SEMA4B (Semaphorin-4B), Macaca mulatta

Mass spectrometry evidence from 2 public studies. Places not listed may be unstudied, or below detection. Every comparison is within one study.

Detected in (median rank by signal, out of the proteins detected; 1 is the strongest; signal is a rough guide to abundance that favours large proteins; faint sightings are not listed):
cerebrospinal fluid: rank 200 of 750 (1 study)
pancreas: rank 2800 of 5300 (1 study)
spleen: rank 4500 of 6400 (1 study)